**PF3D7_0913700, Uncharacterized protein, Plasmodium falciparum**

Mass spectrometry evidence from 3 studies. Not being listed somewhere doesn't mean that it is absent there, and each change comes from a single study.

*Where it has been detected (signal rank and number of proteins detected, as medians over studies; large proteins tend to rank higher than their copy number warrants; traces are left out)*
  cultured cells; no. 2300 of 3600 (1 study)
  asexual blood stage (Plasmodium falciparum with Homo sapiens); no. 3000 of 5900 (1 study)
  gametocytes; no. 2600 of 4700 (1 study)